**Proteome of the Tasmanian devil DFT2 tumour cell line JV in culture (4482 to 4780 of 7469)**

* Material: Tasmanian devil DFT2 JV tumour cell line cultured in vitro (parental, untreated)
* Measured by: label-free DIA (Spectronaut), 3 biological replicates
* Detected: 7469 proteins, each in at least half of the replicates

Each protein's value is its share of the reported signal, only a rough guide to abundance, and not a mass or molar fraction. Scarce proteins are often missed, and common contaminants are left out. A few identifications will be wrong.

PDZ domain-containing protein (KIAA1614): 14 ppm; Epidermal growth factor receptor pathway substrate 8 (EPS8): 14 ppm; Integrator complex subunit 9 (INTS9): 14 ppm; Lysyl oxidase homolog (LOXL2): 14 ppm; COX assembly mitochondrial protein (CMC1): 14 ppm; Bridging integrator 3 (BIN3): 14 ppm; ubiquitinyl hydrolase 1 (OTUD6B): 14 ppm; Eukaryotic translation initiation factor 5A (EIF5A2): 14 ppm; Fibronectin leucine rich transmembrane protein 2 (FLRT2): 14 ppm, found in 2 of 3; Phosphatidylinositol-4-phosphate 5-kinase type 1 gamma (PIP5K1C): 14 ppm; RING-type domain-containing protein (MEX3B): 14 ppm; A kinase-anchoring proteins AKAP-5 and AKAP-12 calmodulin (CaM)-binding domain-containing protein (AKAP12): 14 ppm, found in 2 of 3; Transmembrane protein 245 (TMEM245): 14 ppm; Oxidoreductase NAD binding domain containing 1 (OXNAD1): 14 ppm; Syntaxin 17 (STX17): 14 ppm.
WD repeat domain 54 (WDR54): 14 ppm; Mitogen-activated protein kinase (MAPK7): 14 ppm; Notchless protein homolog 1 (NLE1): 14 ppm; Ubiquinol-cytochrome-c reductase complex assembly factor 3 (UQCC3): 14 ppm; Homeobox containing 1 (HMBOX1): 14 ppm; Methyltransferase like 26 (METTL26): 14 ppm; Prostaglandin F2 receptor inhibitor (PTGFRN): 14 ppm; Sequestosome 1 (SQSTM1): 14 ppm; SLAIN motif family member 2 (SLAIN2): 14 ppm; Ribosomal protein S6 kinase (RPS6KA3): 14 ppm; RanBP2-type domain-containing protein (RYBP): 14 ppm; Mediator of RNA polymerase II transcription subunit 22 (MED22): 14 ppm; Mitochondrial ribosomal protein S36 (MRPS36): 14 ppm; D-aminoacyl-tRNA deacylase (DTD2): 14 ppm; N-alpha-acetyltransferase 16, NatA auxiliary subunit (NAA16): 14 ppm.
Mothers against decapentaplegic homolog (SMAD1): 14 ppm; Peptidyl-prolyl cis-trans isomerase (PPIC): 14 ppm; GTP-binding protein 8 (GTPBP8): 14 ppm; Protein AAR2 homolog (AAR2): 14 ppm; Anaphase promoting complex subunit 1 (ANAPC1): 14 ppm; Zinc fingers and homeoboxes 2 (ZHX2): 14 ppm; RRM domain-containing protein (RBM41): 14 ppm; IMS import disulfide relay-system CHCH-CHCH-like Cx9C domain-containing protein (CHCHD5): 14 ppm; Fibronectin (FN1): 14 ppm; Mitogen-activated protein kinase kinase kinase 7 (MAP3K7): 14 ppm; Lipid droplet-associated hydrolase (A0A7N4UXM6): 14 ppm; Zinc finger and BTB domain containing 7A (ZBTB7A): 14 ppm; Phosphatidylinositol 4-kinase type 2 (PI4K2B): 14 ppm; Caveolae associated protein 3 (CAVIN3): 14 ppm; HPS6 biogenesis of lysosomal organelles complex 2 subunit 3 (HPS6): 14 ppm.
PRKCA-binding protein (PICK1): 14 ppm; Complex I intermediate-associated protein 30, mitochondrial (NDUFAF1): 14 ppm; Piezo-type mechanosensitive ion channel component (PIEZO1): 14 ppm; RING-type E3 ubiquitin transferase (RMND5A): 14 ppm; Eyes absent homolog (EYA3): 14 ppm; Formin binding protein 4 (FNBP4): 14 ppm; Small integral membrane protein 11 (G3WUQ9): 14 ppm; non-specific serine/threonine protein kinase (AKT3): 14 ppm; G protein-coupled receptor 108 (GPR108): 14 ppm; PAN2-PAN3 deadenylation complex catalytic subunit PAN2 (PAN2): 14 ppm; V-SNARE coiled-coil homology domain-containing protein (VAMP4): 14 ppm; WD repeat domain 4 (WDR4): 14 ppm; Adenosine deaminase (ADA): 14 ppm; Alpha-1,6-mannosyl-glycoprotein 2-beta-N-acetylglucosaminyltransferase (MGAT2): 14 ppm; G-patch domain containing 8 (GPATCH8): 14 ppm.
General transcription and DNA repair factor IIH helicase subunit XPD (ERCC2): 14 ppm; Thioesterase superfamily member 6 (THEM6): 14 ppm; NAD(+) kinase (NADK2): 14 ppm; RB transcriptional corepressor 1 (RB1): 14 ppm; non-specific serine/threonine protein kinase (TP53RK): 14 ppm; Formin binding protein 1 (FNBP1): 14 ppm; Cyclin dependent kinase 14 (CDK14): 14 ppm; Tafazzin family protein (TAZ): 14 ppm; Charged multivesicular body protein 4A (CHMP4A): 14 ppm; Rho GTPase activating protein 10 (ARHGAP10): 14 ppm; t-SNARE coiled-coil homology domain-containing protein (BET1): 14 ppm; Multivesicular body subunit 12B (MVB12B): 14 ppm; Protein prenyltransferase alpha subunit repeat containing 1 (PTAR1): 14 ppm; Cytochrome P450 family 4 subfamily F member 22 (LOC111719596): 14 ppm; Rabenosyn, RAB effector (RBSN): 14 ppm.
Ras-related protein Rap-2 (RAP2C): 14 ppm; GATOR complex protein MIO zinc-ribbon like domain-containing protein (MIOS): 14 ppm; Vitrin (VIT): 14 ppm; RNA helicase (DHX38): 14 ppm; Microtubule associated protein 1 light chain 3 alpha (MAP1LC3A): 14 ppm; Lipid desaturase domain-containing protein (LOC100934390): 14 ppm; ENT domain-containing protein (A0A7N4NUI8): 14 ppm; Hook microtubule tethering protein 1 (HOOK1): 14 ppm; N-acetylneuraminic acid phosphatase (NANP): 14 ppm; Junction mediating and regulatory protein, p53 cofactor (JMY): 14 ppm; Acyl-CoA synthetase family member 3 (ACSF3): 14 ppm; RING-type E3 ubiquitin transferase (RNF123): 14 ppm; WD repeat and HMG-box DNA binding protein 1 (WDHD1): 14 ppm; Centromere protein K (CENPK): 14 ppm; Extracellular matrix protein 1 (ECM1): 14 ppm.
Cap binding complex dependent translation initiation factor (CTIF): 14 ppm; inositol-polyphosphate 5-phosphatase (INPP5A): 13 ppm; Dihydropyrimidine dehydrogenase (DPYD): 13 ppm, found in 2 of 3; Nudix hydrolase 9 (NUDT9): 13 ppm; CTP synthase (CTPS2): 13 ppm; Coiled-coil domain containing 9B (CCDC9B): 13 ppm; Beta-1,4-galactosyltransferase (B4GALT7): 13 ppm; Rab9 effector protein with kelch motifs (RABEPK): 13 ppm; General transcription factor IIH subunit 1 (GTF2H1): 13 ppm; Abraxas 2, BRISC complex subunit (ABRAXAS2): 13 ppm; Protein SHQ1 homolog (SHQ1): 13 ppm; 5-phosphohydroxy-L-lysine phospho-lyase (PHYKPL): 13 ppm; Serine incorporator 1 (SERINC1): 13 ppm; Polyprenol reductase (SRD5A3): 13 ppm; Sodium channel protein (LOC100933143): 13 ppm, found in 2 of 3.
Tyrosine-protein kinase (FER): 13 ppm; Phospholipid-transporting ATPase (ATP11B): 13 ppm; Cyclin dependent kinase 13 (CDK13): 13 ppm; non-specific serine/threonine protein kinase (RAF1): 13 ppm; Phosphomevalonate kinase (PMVK): 13 ppm; Nuclear envelope integral membrane protein 2 (NEMP2): 13 ppm; Ribonuclease H1 (RNASEH1): 13 ppm; MICAL like 2 (MICALL2): 13 ppm; SURP and G-patch domain containing 2 (SUGP2): 13 ppm; Ubiquitin carboxyl-terminal hydrolase (USP46): 13 ppm; Micro-fibrillar-associated protein 1 C-terminal domain-containing protein (MFAP1): 13 ppm; Plexin A1 (PLXNA1): 13 ppm; Phosphatidylserine synthase (PTDSS2): 13 ppm; Cyclin-dependent kinases regulatory subunit (A0A7N4V7Z2): 13 ppm; Serine/threonine-protein kinase PLK (PLK1): 13 ppm, found in 2 of 3.
Potassium channel tetramerization domain containing 21 (KCTD21): 13 ppm; EGF like domain multiple 8 (EGFL8): 13 ppm; Coiled-coil domain containing 115 (LOC105749673): 13 ppm; Cathepsin F (CTSF): 13 ppm; PCNA-associated factor (PCLAF): 13 ppm; F-box protein 6 (LOC100930430): 13 ppm; Spectrin repeat containing nuclear envelope family member 3 (SYNE3): 13 ppm; General transcription factor IIH subunit (GTF2H2): 13 ppm; RNA ligase 1 (C12orf29): 13 ppm; Groucho/TLE N-terminal Q-rich domain-containing protein (TLE5): 13 ppm; Chromobox 8 (CBX8): 13 ppm; Rho GTPase activating protein 5 (ARHGAP5): 13 ppm; BAG cochaperone 3 (BAG3): 13 ppm; Transmembrane protein 18 (TMEM18): 13 ppm; Abasic site processing protein HMCES (HMCES): 13 ppm.
ArfGAP with FG repeats 2 (AGFG2): 13 ppm; EGF-like domain-containing protein (NAGPA): 13 ppm; Ciliary rootlet coiled-coil, rootletin (CROCC): 13 ppm; NADH:ubiquinone oxidoreductase subunit B8 (NDUFB8): 13 ppm; SID1 transmembrane family member 2 (SIDT2): 13 ppm; DNA-directed RNA polymerase subunit (POLR3A): 13 ppm; Ras association domain family member 1 (RASSF1): 13 ppm; DNA-binding protein SATB (SATB2): 13 ppm; LMBR1 domain containing 1 (LMBRD1): 13 ppm; Histone-lysine N-methyltransferase (SUV39H2): 13 ppm; GDNF/GAS1 domain-containing protein (GFRA3): 13 ppm; WD repeat and FYVE domain containing 3 (WDFY3): 13 ppm; SECIS binding protein 2 (SECISBP2): 13 ppm; Neurogenic locus notch homolog protein 1 (NOTCH1): 13 ppm; TGF-beta activated kinase 1 (MAP3K7) binding protein 3 (TAB3): 13 ppm, found in 2 of 3.
Myotubularin phosphatase domain-containing protein (LOC100927256): 13 ppm; Uncharacterized protein (CARNS1): 13 ppm; Myosin IXA (MYO9A): 13 ppm; Cyclin-like domain-containing protein (CCNYL1): 13 ppm; Ribosome biogenesis protein NOP53 (NOP53): 13 ppm; Ajuba LIM protein (AJUBA): 13 ppm; Nonsense-mediated mRNA decay factor (SMG5): 13 ppm; Uncharacterized protein (A0A7N4PSL0): 13 ppm; CMP/dCMP-type deaminase domain-containing protein (DCTD): 13 ppm; Peptidyl-prolyl cis-trans isomerase (PPIL4): 13 ppm; RNA binding motif protein 6 (RBM6): 13 ppm; F-box and WD repeat domain containing 9 (FBXW9): 13 ppm; RCC1 and BTB domain containing protein 2 (RCBTB2): 13 ppm; Serine/threonine kinase 38 (STK38): 13 ppm; Synaptosomal-associated protein 47 (SNAP47): 13 ppm.
Thiopurine S-methyltransferase (TPMT): 13 ppm; Elongator complex protein 5 (ELP5): 13 ppm; V-type proton ATPase subunit a (TCIRG1): 13 ppm; Protein Dr1 (DR1): 13 ppm; NECAP PHear domain-containing protein (NECAP1): 13 ppm; AT-rich interaction domain 4A (ARID4A): 13 ppm; poly(A)-specific ribonuclease (CNOT6L): 13 ppm; RHO family interacting cell polarization regulator 1 (RIPOR1): 13 ppm; Dishevelled segment polarity protein 2 (DVL2): 13 ppm; Zinc finger C2HC-type containing 1A (ZC2HC1A): 13 ppm; Abhydrolase domain containing 4, N-acyl phospholipase B (ABHD4): 13 ppm; Haloacid dehalogenase-like hydrolase domain-containing protein 3 (HDHD3): 13 ppm; Chromatin modification-related protein MEAF6 (MEAF6): 13 ppm; POM121 transmembrane nucleoporin C (LOC100934794): 13 ppm; Synapse associated protein 1 (SYAP1): 13 ppm.
Rap-GAP domain-containing protein (RALGAPB): 13 ppm; Selenoprotein K (SELENOK): 13 ppm; SPG7 matrix AAA peptidase subunit, paraplegin (SPG7): 13 ppm; TM2 domain containing 2 (TM2D2): 13 ppm; Capping protein regulator and myosin 1 linker 1 (CARMIL1): 13 ppm; MIT domain-containing protein (SPART): 13 ppm; Glucocorticoid modulatory element binding protein 1 (GMEB1): 13 ppm; MIA SH3 domain ER export factor 2 (MIA2): 13 ppm; RNA binding motif protein 45 (RBM45): 13 ppm; Integrin subunit alpha 2 (ITGA2): 13 ppm; Zinc finger AN1-type containing 1 (ZFAND1): 13 ppm; Integrator complex subunit 14 (INTS14): 13 ppm; Myosin ID (MYO1D): 13 ppm; Acetylserotonin O-methyltransferase like (ASMTL): 13 ppm; Potassium channel tetramerization domain containing 18 (KCTD18): 13 ppm.
NADH dehydrogenase [ubiquinone] 1 alpha subcomplex assembly factor 4 (NDUFAF4): 13 ppm; Uncharacterized protein (LOC100913369): 13 ppm; RNA uridylyltransferase (TUT7): 13 ppm; Inactive rhomboid protein (RHBDF1): 13 ppm; Protein YIF1 (YIF1B): 13 ppm; Ribonuclease L (RNASEL): 13 ppm; BRCA1 associated ATM activator 1 (BRAT1): 13 ppm; LSM7 homolog, U6 small nuclear RNA and mRNA degradation associated (LSM7): 13 ppm; Activating transcription factor 7 interacting protein (ATF7IP): 13 ppm; RanBP2-type domain-containing protein (YAF2): 13 ppm; EH domain binding protein 1 like 1 (EHBP1L1): 13 ppm; ATP-dependent RNA helicase (DDX52): 13 ppm; AlkB homolog 4, lysine demethylase (ALKBH4): 13 ppm; Pre-mRNA-splicing factor 18 (PRPF18): 13 ppm; VPS8 subunit of CORVET complex (VPS8): 13 ppm.
Geranylgeranyl diphosphate synthase 1 (GGPS1): 13 ppm; non-specific serine/threonine protein kinase (PAK5): 13 ppm; Serpin family E member 1 (SERPINE1): 13 ppm; C3H1-type domain-containing protein (ZC3H18): 13 ppm; SH3 domain-binding protein 5 (SH3BP5L): 13 ppm; Chloride channel protein (CLCN6): 13 ppm; C2H2-type domain-containing protein (ZNF281): 13 ppm; Coiled-coil and C2 domain containing 1A (CC2D1A): 13 ppm; EF-hand domain-containing protein (MCFD2): 13 ppm; CobW C-terminal domain-containing protein (ZNG1A): 13 ppm; Sulfurtransferase (MPST): 13 ppm; GRB2 associated regulator of MAPK1 subtype 1 (GAREM1): 13 ppm; Angiopoietin like 4 (ANGPTL4): 13 ppm; Ig-like domain-containing protein (LOC100925861): 13 ppm, found in 2 of 3; Kelch repeat and BTB domain containing 8 (KBTBD8): 13 ppm.
Metal transporter (CNNM3): 13 ppm; Leucine rich repeats and calponin homology domain containing 2 (LRCH2): 13 ppm; FERM, ARH/RhoGEF and pleckstrin domain protein 2 (FARP2): 13 ppm; Rap guanine nucleotide exchange factor 6 (RAPGEF6): 13 ppm; Nuclear factor of activated T cells 2 (NFATC2): 13 ppm; Squalene monooxygenase (SQLE): 13 ppm; CXXC-type zinc finger protein 1 (CXXC1): 13 ppm; RAB33A, member RAS oncogene family (RAB33A): 13 ppm; Zinc finger CCCH-type with G patch domain-containing protein (ZGPAT): 13 ppm; Kinetochore protein Spc24 (SPC24): 13 ppm; E3 ubiquitin-protein ligase CBL (CBLB): 13 ppm; PDZ domain containing ring finger 3 (PDZRN3): 13 ppm; RB1 inducible coiled-coil 1 (RB1CC1): 13 ppm; Pre-mRNA processing factor 39 (PRPF39): 13 ppm; DDHD domain containing 2 (DDHD2): 13 ppm.
Non-structural maintenance of chromosomes element 4 (NSMCE4A): 13 ppm; E3 ubiquitin-protein ligase UHRF (UHRF2): 13 ppm; protein-serine/threonine phosphatase (CTDP1): 13 ppm; VRK serine/threonine kinase 2 (VRK2): 13 ppm; Solute carrier family 35 member B1 (SLC35B1): 13 ppm; Lysophosphatidic acid receptor 1 (LPAR1): 13 ppm, found in 2 of 3; DENN domain containing 1B (DENND1B): 13 ppm, found in 2 of 3; SEC14 like lipid binding 1 (SEC14L1): 13 ppm; Cordon-bleu ubiquitin-like domain-containing protein (COBL): 13 ppm; Large ribosomal subunit protein mL50 (MRPL50): 13 ppm; Diaphanous related formin 1 (DIAPH1): 13 ppm; Spermatid perinuclear RNA-binding protein (STRBP): 12 ppm; 2-(3-amino-3-carboxypropyl)histidine synthase subunit 1 (DPH1): 12 ppm; DNA repair protein RAD51 homolog (RAD51): 12 ppm; Tyrosine-protein phosphatase non-receptor type (PTPN2): 12 ppm.
Elongator complex protein 2 (ELP2): 12 ppm; Abhydrolase domain containing 17B, depalmitoylase (ABHD17B): 12 ppm; IF rod domain-containing protein (LOC100916313): 12 ppm; HIG1 domain-containing protein (A0A7N4NVA0): 12 ppm; DnaJ heat shock protein family (Hsp40) member B6 (DNAJB6): 12 ppm; Chromo domain-containing protein (A0A7N4V4B4): 12 ppm; RNA polymerase-associated protein LEO1 (LEO1): 12 ppm; DNA polymerase epsilon catalytic subunit (POLE): 12 ppm; polynucleotide adenylyltransferase (PAPOLG): 12 ppm; MOB kinase activator 3A (MOB3A): 12 ppm; Kinesin-like protein (KIF2C): 12 ppm; Solute carrier family 25 member 22 (SLC25A22): 12 ppm; N-alpha-acetyltransferase 38, NatC auxiliary subunit (NAA38): 12 ppm; Serine incorporator 5 (SERINC5): 12 ppm; RRM domain-containing protein (HTATSF1): 12 ppm.
TNF receptor-associated factor (TRAF6): 12 ppm; ADAM metallopeptidase domain 19 (ADAM19): 12 ppm; Ankyrin repeat domain 28 (ANKRD28): 12 ppm; F-box domain-containing protein (LOC100918797): 12 ppm; Cell division cycle 20 (CDC20): 12 ppm, found in 2 of 3; [heparan sulfate]-glucosamine N-sulfotransferase (NDST1): 12 ppm; Dpy-19 like 2 (LOC100921232): 12 ppm; DEP domain containing MTOR interacting protein (DEPTOR): 12 ppm; Integrator complex subunit 2 (INTS2): 12 ppm; Galactokinase 2 (GALK2): 12 ppm, found in 2 of 3; USP domain-containing protein (USP40): 12 ppm; Condensin-2 complex subunit D3 (NCAPD3): 12 ppm; Solute carrier family 11 member 1 (LOC116419208): 12 ppm; C2H2-type domain-containing protein (ZFX): 12 ppm; Armadillo like helical domain containing 3 (ARMH3): 12 ppm.
Intraflagellar transport 140 (IFT140): 12 ppm; TSC complex subunit 2 (TSC2): 12 ppm; YEATS domain containing 4 (YEATS4): 12 ppm, found in 2 of 3; SET domain containing 7, histone lysine methyltransferase (SETD7): 12 ppm; GABA type A receptor associated protein like 2 (GABARAPL2): 12 ppm; Jun proto-oncogene, AP-1 transcription factor subunit (JUN): 12 ppm; Kinesin family member 26B (KIF26B): 12 ppm; FCF1 rRNA-processing protein (FCF1): 12 ppm; Mitochondrial assembly of ribosomal large subunit 1 (MALSU1): 12 ppm; Chimaerin (CHN1): 12 ppm; Beclin-1 (BECN1): 12 ppm; Peptide deformylase (PDF): 12 ppm; CD99 molecule like 2 (CD99L2): 12 ppm; Intraflagellar transport 122 (IFT122): 12 ppm.